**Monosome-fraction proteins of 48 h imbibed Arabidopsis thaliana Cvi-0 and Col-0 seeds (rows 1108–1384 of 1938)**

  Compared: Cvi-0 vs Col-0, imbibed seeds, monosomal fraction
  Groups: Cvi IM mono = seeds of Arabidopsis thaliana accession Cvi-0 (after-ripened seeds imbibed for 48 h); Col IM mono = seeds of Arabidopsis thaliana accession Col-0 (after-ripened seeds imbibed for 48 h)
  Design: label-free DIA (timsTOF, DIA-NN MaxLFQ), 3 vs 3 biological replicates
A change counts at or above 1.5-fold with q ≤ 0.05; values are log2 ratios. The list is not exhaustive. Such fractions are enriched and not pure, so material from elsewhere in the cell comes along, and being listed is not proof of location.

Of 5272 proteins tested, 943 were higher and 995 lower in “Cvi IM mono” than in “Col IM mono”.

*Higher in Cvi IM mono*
2-methyl-6-phytyl-1,4-hydroquinone methyltransferase, chloroplastic (VTE3): +1.5, 3/3 agree; Calcium-dependent lipid-binding protein (CLB): +1.5, 3/3 agree; Probable UMP-CMP kinase 1 (UMK1): +1.5, 3/3 agree; Peptidase C15, pyroglutamyl peptidase I-like protein (At1g23430): +1.5, 3/3 agree; Ubiquitin carboxyl-terminal hydrolase 6 (UBP6): +1.5, 3/3 agree; DNA ligase (At4g08310): +1.5, 3/3 agree; Dihydropyrimidinase (PYD2): +1.5, 3/3 agree; Nucleoside diphosphate kinase II, chloroplastic (NDPK2): +1.5, 3/3 agree; Diacylglycerol O-acyltransferase 1 (DGAT1): +1.5, 3/3 agree; Xylose isomerase (XYLA): +1.5, 3/3 agree; At1g56440 (TPR5): +1.5, 3/3 agree; Phosphoglycerate kinase 3, cytosolic (PGK3): +1.4, 3/3 agree; Fasciclin-like arabinogalactan protein 8 (FLA8): +1.4, 3/3 agree; Protein disulfide-isomerase like 2-2 (PDIL2-2): +1.4, 3/3 agree; PI-PLC X domain-containing protein At5g67130 (At5g67130): +1.4, 3/3 agree; Vicilin-like seed storage protein At2g18540 (At2g18540): +1.4, 3/3 agree; Plant UBX domain-containing protein 4 (PUX4): +1.4, 3/3 agree; Tropinone reductase homolog At5g06060 (At5g06060): +1.4, 3/3 agree; Alcohol dehydrogenase-like 1 (At1g22430): +1.4, 3/3 agree; AmmeMemoRadiSam system protein B (At2g25280): +1.4, 3/3 agree; Triacylglycerol lipase OBL1 (OBL1): +1.4, 3/3 agree; Probable pectinesterase/pectinesterase inhibitor 36 (PME36): +1.4, 3/3 agree; AT3g61540/F2A19_140 (F2A19.140): +1.4, 3/3 agree; Lung seven transmembrane receptor family protein (At1g72480): +1.4, 3/3 agree; Glyceraldehyde-3-phosphate dehydrogenase GAPC1, cytosolic (GAPC1/GAPC2): +1.4, 3/3 agree; Aldehyde dehydrogenase family 2 member B4, mitochondrial (ALDH2B4): +1.4, 3/3 agree; Deaminated glutathione amidase, chloroplastic/cytosolic (NLP2): +1.4, 3/3 agree; At5g65760 (MPA24.11): +1.4, 3/3 agree.
AT3g56820/T8M16_150 (At3g56820): +1.4, 3/3 agree; IAA-amino acid hydrolase ILR1 (ILR1): +1.4, 3/3 agree; LysM domain-containing GPI-anchored protein 1 (LYM1): +1.4, 3/3 agree; Phosphoenolpyruvate carboxylase family protein (At2g43180): +1.4, 3/3 agree; Vacuolar protein sorting-associated protein 32 homolog 2 (VPS32.2): +1.4, 3/3 agree; 11-beta-hydroxysteroid dehydrogenase 1A (HSD1): +1.4, 3/3 agree; Oleoyl-acyl carrier protein thioesterase 2, chloroplastic (FATA2): +1.4, 3/3 agree; Enolase 1, chloroplastic (ENO1): +1.4, 3/3 agree; Oxalate--CoA ligase (AAE3): +1.4, 3/3 agree; Bifunctional inhibitor/lipid-transfer protein/seed storage 2S albumin superfamily protein (At4g30880): +1.4, 3/3 agree; AT3g53990 (ATUSP): +1.4, 3/3 agree; Glutamine synthetase cytosolic isozyme 1-5 (GLN1-5): +1.4, 3/3 agree; G-type lectin S-receptor-like serine/threonine-protein kinase SD2-5 (SD25): +1.4, 3/3 agree; Alpha/beta-Hydrolases superfamily protein (ALPHA/BETA-HYD): +1.4, 3/3 agree; Cytochrome c oxidase subunit 5b-1, mitochondrial (COX5B-1): +1.4, 3/3 agree; DNA-directed RNA polymerases II, IV and V subunit 9A (NRPB9A): +1.4, 3/3 agree; NPL4-like protein 2 (At2g47970): +1.4, 3/3 agree; At1g09490/F14J9_15 (At1g09490): +1.4, 3/3 agree; Cysteine synthase 1 (OASA1): +1.4, 3/3 agree; Basic blue protein (ARPN): +1.4, 3/3 agree; Synaptotagmin-1 (SYT1): +1.4, 3/3 agree; E3 ubiquitin-protein ligase RGLG1 (RGLG1): +1.4, 3/3 agree; Probable CDP-diacylglycerol--inositol 3-phosphatidyltransferase 2 (PIS2/PIS1): +1.4, 3/3 agree; At5g11810 (T22P22_200): +1.4, 3/3 agree; soluble epoxide hydrolase (At2g26750): +1.4, 3/3 agree; Serpin-ZX (At1g47710): +1.4, 3/3 agree; Protein ADP-ribosyltransferase PARP3 (PARP3): +1.4, 3/3 agree; 2-alkenal reductase [NAD(P)(+)] (At5g17000): +1.4, 3/3 agree.
Stress up-regulated Nod 19 protein (MAC9.6): +1.4, 3/3 agree; At1g04340/F19P19_23 (At1g04340): +1.4, 3/3 agree; Metallo-hydrolase/oxidoreductase superfamily protein (At1g25375): +1.4, 2/2 agree; Serine/threonine-protein phosphatase PP2A-3 catalytic subunit (PP2A3): +1.4, 3/3 agree; Long chain base biosynthesis protein 1 (LCB1): +1.4, 3/3 agree; Proteasome subunit beta type-3-B (PBC2/PBC1): +1.4, 3/3 agree; NADP-dependent glyceraldehyde-3-phosphate dehydrogenase (ALDH11A3): +1.4, 3/3 agree; RING-H2 zinc finger protein (At5g24460): +1.4, 3/3 agree; T7N9.21 (At1g27150): +1.4, 3/3 agree; Proteasome subunit alpha type-1-A (PAF1): +1.4, 3/3 agree; Calmodulin-binding receptor-like cytoplasmic kinase 3 (CRCK3): +1.4, 3/3 agree; 3-oxo-5-alpha-steroid 4-dehydrogenase family protein (At5g16010): +1.4, 3/3 agree; Berberine bridge enzyme-like 5 (FOX3): +1.4, 3/3 agree; Alpha-(1,4)-fucosyltransferase (FUT13): +1.4, 3/3 agree; Non-specific lipid-transfer protein 4 (LTP4): +1.4, 3/3 agree; Fructose-bisphosphate aldolase 4, cytosolic (FBA4/FBA5/FBA8/…): +1.4, 3/3 agree; Glutamine synthetase cytosolic isozyme 1-3 (GLN1-3): +1.4, 3/3 agree; Proteasome subunit beta type-5-A (PBE1): +1.4, 3/3 agree; Thiamine pyrophosphokinase 1 (TPK1): +1.4, 3/3 agree; At5g64430 (At5g64430): +1.4, 3/3 agree; Organellar oligopeptidase A, chloroplastic/mitochondrial (OOP): +1.4, 3/3 agree; Probable fructokinase-6, chloroplastic (At1g66430): +1.4, 3/3 agree; Internal alternative NAD(P)H-ubiquinone oxidoreductase A2, mitochondrial (NDA2): +1.4, 3/3 agree; Glycosyltransferase (At1g75420): +1.3, 3/3 agree; Red chlorophyll catabolite reductase, chloroplastic (RCCR): +1.3, 3/3 agree; Protein EARLY-RESPONSIVE TO DEHYDRATION 7, chloroplastic (ERD7): +1.3, 3/3 agree; RNA-binding protein Y14 (Y14): +1.3, 3/3 agree; Protein AIG2 B (AIG2B): +1.3, 3/3 agree.
Probable aquaporin PIP1-4 (PIP1.4): +1.3, 2/2 agree; Ran-binding protein 1 homolog a (RANBP1A): +1.3, 3/3 agree; Protein VASCULAR ASSOCIATED DEATH 1, chloroplastic (VAD1): +1.3, 3/3 agree; AT3g15090/K15M2_24 (At3g15090): +1.3, 3/3 agree; 1-Cys peroxiredoxin PER1 (PER1): +1.3, 3/3 agree; Protein DNA-DAMAGE INDUCIBLE 1 (DDI1): +1.3, 3/3 agree; E3 ubiquitin-protein ligase (At1g33490): +1.3, 3/3 agree; AT3g17020/K14A17_14 (At3g17020): +1.3, 3/3 agree; Dihydrolipoyllysine-residue acetyltransferase component 5 of pyruvate dehydrogenase complex, chloroplastic (EMB3003): +1.3, 3/3 agree; DNA repair RAD52-like protein 2, chloroplastic (RAD52-2): +1.3, 3/3 agree; Flavonol 3-O-glucosyltransferase UGT76E12 (UGT76E12): +1.3, 3/3 agree; Lung seven transmembrane receptor family protein (At1g61670): +1.3, 3/3 agree; Ribose-phosphate pyrophosphokinase 4 (PRS4): +1.3, 3/3 agree; Hydroxymethylglutaryl-CoA synthase (HMGS): +1.3, 3/3 agree; Nicastrin (At3g52640/At3g52650): +1.3, 3/3 agree; glucose-6-phosphate 1-epimerase (At5g66530): +1.3, 3/3 agree; Gamma-aminobutyrate transaminase POP2, mitochondrial (POP2): +1.3, 3/3 agree; Branched-chain-amino-acid aminotransferase-like protein 1 (At3g05190): +1.3, 3/3 agree; Protein MOTHER of FT and TFL1 (MFT): +1.3, 3/3 agree; Dihydrolipoyl dehydrogenase 2, chloroplastic (LPD2): +1.3, 3/3 agree; Ubiquinone biosynthesis monooxygenase COQ6, mitochondrial (COQ6): +1.3, 3/3 agree; Proteasome subunit alpha type-6-B (PAA2): +1.3, 3/3 agree; Glutathione S-transferase 3, mitochondrial (At1g65820): +1.3, 3/3 agree; Peroxiredoxin-2B (PRXIIB): +1.3, 3/3 agree; Leucine aminopeptidase 2, chloroplastic (LAP2): +1.3, 3/3 agree; Thiosulfate/3-mercaptopyruvate sulfurtransferase 1, mitochondrial (STR1): +1.3, 3/3 agree; Nucleoside diphosphate kinase 1 (NDK1): +1.3, 3/3 agree; Peptidyl-prolyl cis-trans isomerase PASTICCINO1 (PAS1): +1.3, 3/3 agree.
F27J15.22 (At1g48990): +1.3, 3/3 agree; Ran-binding protein 1 homolog c (RANBP1C): +1.3, 3/3 agree; Proteasome subunit beta type-6 (PBA1): +1.3, 3/3 agree; Uncharacterized protein At5g02240 (At5g02240): +1.3, 3/3 agree; Ubiquinone biosynthesis protein (COQ9): +1.3, 3/3 agree; Chloroplast envelope quinone oxidoreductase homolog (CEQORH): +1.3, 3/3 agree; Pectin lyase-like superfamily protein (At3g16850): +1.3, 3/3 agree; LanC-like protein GCL2 (GCL2): +1.3, 3/3 agree; Probable cytosolic oligopeptidase A (CYOP): +1.3, 3/3 agree; At4g13160 (At4g13160): +1.3, 3/3 agree; NDR1/HIN1-like protein 2 (NHL2): +1.3, 3/3 agree; Protein FATTY ACID EXPORT 3, chloroplastic (FAX3): +1.3, 3/3 agree; Probably inactive leucine-rich repeat receptor-like protein kinase IMK2 (IMK2): +1.3, 3/3 agree; HSR201-like protein (dl3740c): +1.3, 3/3 agree; Alpha-N-acetylglucosaminidase (NAGLU): +1.3, 3/3 agree; At2g25950 (At2g25950): +1.3, 3/3 agree; Eukaryotic aspartyl protease family protein (MOJ9.20): +1.3, 3/3 agree; ERAD-associated E3 ubiquitin-protein ligase component HRD3A (HRD3A): +1.3, 3/3 agree; 2-oxoglutarate (2OG) and Fe(II)-dependent oxygenase superfamily protein (At4g16765): +1.3, 3/3 agree; 2-oxoglutarate (2OG) and Fe(II)-dependent oxygenase superfamily protein (DL4410C): +1.3, 3/3 agree; Germin-like protein subfamily 2 member 1 (GLP4): +1.3, 3/3 agree; S-adenosyl-L-methionine-dependent methyltransferases superfamily protein (At4g22530): +1.3, 3/3 agree; Calcyclin-binding protein (At1g30070): +1.3, 3/3 agree; Sorbitol dehydrogenase (SDH): +1.3, 3/3 agree; Appr-1-p processing enzyme family protein (At2g40600): +1.3, 3/3 agree; Uncharacterized membrane protein At1g75140 (At1g75140): +1.3, 3/3 agree.

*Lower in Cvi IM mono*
Thylakoid lumenal 16.5 kDa protein, chloroplastic (At4g02530): -1.8, 3/3 agree; At1g56700 (At1g56700): -1.8, 2/2 agree; Large ribosomal subunit protein uL30z (RPL7A): -1.8, 3/3 agree; Probable pectin methylesterase CGR3 (CGR3): -1.8, 3/3 agree; Small ribosomal subunit protein eS26y (RPS26A/RPS26B/RPS26C): -1.8, 3/3 agree; Bifunctional riboflavin biosynthesis protein RIBA 1, chloroplastic (RIBA1): -1.8, 3/3 agree; Anaerobic nitrite reductase AHB2 (AHB2): -1.8, 3/3 agree; Early endosome antigen (PICC): -1.8, 3/3 agree; Protein transport protein SEC31 homolog B (SEC31B): -1.8, 3/3 agree; Protein EXORDIUM-like 4 (EXL4): -1.8, 3/3 agree; Small ubiquitin-related modifier 1 (SUMO1/SUMO2): -1.8, 3/3 agree; Rubisco accumulation factor 1.1, chloroplastic (RAF1.1): -1.8, 3/3 agree; Alba DNA/RNA-binding protein (ALBA1): -1.8, 3/3 agree; Small ribosomal subunit protein eS28z/eS28y (RPS28A): -1.8, 3/3 agree; Emb|CAB87702.1 (ATHD-1): -1.8, 2/2 agree; Probable methyltransferase PMT8 (At1g04430): -1.8, 2/2 agree; At4g09040 (CP33C): -1.8, 3/3 agree; Large ribosomal subunit protein eL21z/eL21y (RPL21A/RPL21E): -1.8, 3/3 agree; phosphoribosylaminoimidazole carboxylase (At2g37690): -1.8, 3/3 agree; Anthranilate synthase beta subunit 1, chloroplastic (ASB1): -1.8, 3/3 agree; Probable nucleolar protein 5-1 (NOP5-1): -1.8, 3/3 agree; Elongation factor G, chloroplastic (CPEFG): -1.8, 3/3 agree; Paired amphipathic helix protein Sin3-like 3 (SNL3): -1.8, 3/3 agree; Pre-mRNA-processing-splicing factor 8A (PRP8A): -1.8, 3/3 agree; DEAD-box ATP-dependent RNA helicase 7 (RH7): -1.8, 2/2 agree; L-arabinokinase (ARA1): -1.8, 3/3 agree; Probable apyrase 7 (APY7): -1.8, 2/2 agree; RNA-binding (RRM/RBD/RNP motifs) family protein (At1g01080): -1.8, 3/3 agree.
Pre-mRNA-splicing factor SPF27 homolog (MOS4): -1.8, 3/3 agree; Probable carboxylesterase 18 (CXE18): -1.8, 3/3 agree; Acyl carrier protein 4, chloroplastic (ACP4): -1.8, 3/3 agree; Pentatricopeptide repeat-containing protein At4g16390, chloroplastic (P67): -1.8, 3/3 agree; Antitermination NusB domain-containing protein (M3E9.200): -1.8, 3/3 agree; Methionine aminopeptidase 1B, chloroplastic (MAP1B): -1.8, 3/3 agree; Ras-related protein RABA4b (RABA4B): -1.8, 3/3 agree; Serine carboxypeptidase-like 25 (SCPL25): -1.8, 3/3 agree; Peptidyl-prolyl cis-trans isomerase CYP20-3, chloroplastic (CYP20-3): -1.8, 3/3 agree; Alanine--tRNA ligase, chloroplastic/mitochondrial (EMB86): -1.8, 3/3 agree; Aconitate hydratase 2, mitochondrial (ACO2): -1.8, 3/3 agree; Zinc finger CCCH domain-containing protein 36 (At3g12130): -1.8, 3/3 agree; UDP-N-acetylmuramoyl-L-alanyl-D-glutamate--2,6-diaminopimelate ligase MurE homolog, chloroplastic (MURE): -1.8, 3/3 agree; Small ribosomal subunit protein uS7y (RPS5B/RPS5A): -1.8, 3/3 agree; Peroxisomal ATPase PEX1 (PEX1): -1.8, 3/3 agree; Trafficking protein particle complex II-specific subunit 130 homolog (TRS130): -1.8, 3/3 agree; Eukaryotic aspartyl protease family protein (SAP1): -1.8, 3/3 agree; Ras-related protein RABA2c (RABA2C): -1.7, 3/3 agree; Prolycopene isomerase, chloroplastic (CRTISO): -1.7, 3/3 agree; Signal recognition particle subunit SRP72 (At1g67680): -1.7, 3/3 agree; Probable transcription factor At5g28040 (At5g28040): -1.7, 2/2 agree; Bifunctional aspartokinase/homoserine dehydrogenase 2, chloroplastic (AKHSDH2): -1.7, 3/3 agree; Argininosuccinate lyase, chloroplastic (At5g10920): -1.7, 3/3 agree; Small ribosomal subunit protein eS27z (RPS27A/RPS27B): -1.7, 3/3 agree; Zinc finger CCCH domain-containing protein 24 (At2g28450): -1.7, 3/3 agree; Large ribosomal subunit protein uL13w (RPL13AD): -1.7, 3/3 agree; Protoporphyrinogen oxidase 1, chloroplastic (PPOX1): -1.7, 3/3 agree; Zeta-carotene desaturase, chloroplastic/chromoplastic (ZDS1): -1.7, 3/3 agree.
Small ribosomal subunit protein uS10y (RPS20B): -1.7, 3/3 agree; Calmodulin-interacting protein 111 (CIP111): -1.7, 3/3 agree; ATP-citrate synthase alpha chain protein 3 (ACLA-3): -1.7, 3/3 agree; Small ribosomal subunit protein mS86 (rPPR1) (PPR336): -1.7, 3/3 agree; Mitochondrial import receptor subunit TOM20-3 (TOM20-3): -1.7, 3/3 agree; Pentatricopeptide repeat-containing protein At4g18520, chloroplastic (PCMP-A2): -1.7, 3/3 agree; At2g46230/T3F17.12 (At2g46230): -1.7, 3/3 agree; 2-oxoglutarate dehydrogenase, mitochondrial (At3g55410): -1.7, 3/3 agree; Probable transmembrane GTPase FZO-like, chloroplastic (FZL): -1.7, 3/3 agree; 110 kDa U5 small nuclear ribonucleoprotein component CLO (CLO): -1.7, 3/3 agree; WPP domain-associated protein (WAP): -1.7, 3/3 agree; Probable methyltransferase PMT12 (At5g06050): -1.7, 2/2 agree; Mal d 1-associated protein (At2g35900): -1.7, 2/2 agree; UMP-CMP kinase 3 (UMK3): -1.7, 3/3 agree; Long chain acyl-CoA synthetase 7, peroxisomal (LACS7): -1.7, 3/3 agree; AT3g17900/MEB5_12 (At3g17900): -1.7, 3/3 agree; Prohibitin-3, mitochondrial (PHB3): -1.7, 2/2 agree; Small ribosomal subunit protein eS12y (RPS12C): -1.7, 3/3 agree; Probable ribose-5-phosphate isomerase 1 (RPI1): -1.7, 3/3 agree; Isocitrate lyase (ICL): -1.7, 3/3 agree; Probable pectin methylesterase CGR2 (CGR2): -1.7, 3/3 agree; Chaperone protein ClpC2, chloroplastic (CLPC2): -1.7, 3/3 agree; At4g25870 (At4g25870): -1.7, 2/2 agree; Protein SUPPRESSOR OF K(+) TRANSPORT GROWTH DEFECT 1 (SKD1): -1.7, 3/3 agree; tRNA dimethylallyltransferase 9 (IPT9): -1.7, 3/3 agree; Twinkle homolog protein, chloroplastic/mitochondrial (At1g30680): -1.7, 3/3 agree; Threonine--tRNA ligase, chloroplastic/mitochondrial 2 (EMB2761): -1.7, 3/3 agree; Transducin/WD40 repeat-like superfamily protein (At2g18900): -1.7, 3/3 agree.
Probable sucrose-phosphate synthase 3 (SPS3): -1.7, 3/3 agree; AT3g09210/F3L24_8 (PTAC13): -1.7, 3/3 agree; 26S proteasome regulatory subunit 7 homolog A (RPT1A): -1.7, 3/3 agree; Vesicle-fusing ATPase (NSF): -1.7, 3/3 agree; ABC transporter G family member 36 (ABCG36): -1.7, 3/3 agree; Protein trichome birefringence-like 16 (TBL16): -1.7, 3/3 agree; DEK domain-containing chromatin-associated protein 2 (DEK2): -1.7, 3/3 agree; DExH-box ATP-dependent RNA helicase DExH14 (BRR2C): -1.7, 3/3 agree; Galacturonokinase (GALAK): -1.7, 3/3 agree; Glyceraldehyde-3-phosphate dehydrogenase GAPCP1, chloroplastic (GAPCP1): -1.7, 2/2 agree; RNA polymerase I specific transcription initiation factor RRN3 protein (At2g34750): -1.7, 3/3 agree; Polygalacturonate 4-alpha-galacturonosyltransferase (GAUT1): -1.6, 3/3 agree; Leucine-rich repeat (LRR) family protein (At1g33610): -1.6, 3/3 agree; 26S proteasome regulatory subunit S10B homolog B (RPT4B/RPT4A): -1.6, 3/3 agree; Hexokinase-1 (HXK1): -1.6, 3/3 agree; Protein DCL homolog, chloroplastic (DCL): -1.6, 3/3 agree; Large ribosomal subunit protein uL14mz (HLP): -1.6, 3/3 agree; Golgin family A protein (At4g22320): -1.6, 3/3 agree; Protease Do-like 7 (DEGP7): -1.6, 3/3 agree; DNA gyrase subunit A, chloroplastic/mitochondrial (GYRA): -1.6, 3/3 agree; Large ribosomal subunit protein eL30y (RPL30B/RPL30C): -1.6, 3/3 agree; E3 ubiquitin-protein ligase KEG (KEG): -1.6, 3/3 agree; Small ribosomal subunit protein uS7m (RPS7): -1.6, 3/3 agree; Peroxidase 17 (PER17): -1.6, 3/3 agree; Mediator of RNA polymerase II transcription subunit 14 (MED14): -1.6, 3/3 agree; Probable acyl-activating enzyme 16, chloroplastic (AAE16): -1.6, 3/3 agree; Exocyst complex component SEC15A (SEC15A): -1.6, 3/3 agree; Regulator of nonsense transcripts UPF2 (UPF2): -1.6, 3/3 agree.
Splicing factor 3B subunit 4 (EMB2444): -1.6, 3/3 agree; Rho-N domain-containing protein 1, chloroplastic (RHON1): -1.6, 3/3 agree; Dynein beta chain, ciliary protein (At3g21400): -1.6, 3/3 agree; AT5g15220/F8M21_110 (At5g15220): -1.6, 2/2 agree; Aquaporin PIP2-1 (PIP2-1): -1.6, 3/3 agree; Phytochrome-associated serine/threonine-protein phosphatase 3 (FYPP3/FYPP1): -1.6, 3/3 agree; Beclin-1-like protein (ATG6): -1.6, 3/3 agree; Monodehydroascorbate reductase 4, peroxisomal (MDAR4): -1.6, 3/3 agree; DNA-directed RNA polymerase III subunit 1 (NRPC1): -1.6, 3/3 agree; DEK domain-containing chromatin-associated protein 4 (DEK4): -1.6, 3/3 agree; Large ribosomal subunit protein eL24y (RPL24B): -1.6, 3/3 agree; Pentatricopeptide repeat-containing protein At3g02490, mitochondrial (At3g02490): -1.6, 3/3 agree; Cystathionine gamma-synthase 1, chloroplastic (CGS1): -1.6, 3/3 agree; Pectin acetylesterase 3 (PAE3): -1.6, 3/3 agree; Las1-like family protein (MXC9.18): -1.6, 3/3 agree; tRNA-dihydrouridine(47) synthase [NAD(P)(+)]-like (At4g38890): -1.6, 3/3 agree; Jacalin-related lectin 4 (JAL4): -1.6, 3/3 agree; Small ribosomal subunit protein uS11x (RPS14C/RPS14B/RPS14A): -1.6, 3/3 agree; Small ribosomal subunit protein mL103 (rPPR7) (At4g36680): -1.6, 3/3 agree; 15-cis-phytoene desaturase, chloroplastic/chromoplastic (PDS): -1.6, 3/3 agree; E3 ubiquitin-protein ligase RING1-like (At3g19950): -1.6, 3/3 agree; Sterol carrier protein 2 (SCP2): -1.6, 3/3 agree; Phototropin-1 (PHOT1): -1.6, 3/3 agree; DNA gyrase subunit B, mitochondrial (GYRBM/GYRBC): -1.6, 3/3 agree; 26S proteasome regulatory subunit 6A homolog B (RPT5B/RPT5A): -1.6, 3/3 agree; ARP protein (REF) (NQR): -1.6, 3/3 agree; Plant invertase/pectin methylesterase inhibitor superfamily protein (F26K9_250): -1.6, 2/2 agree.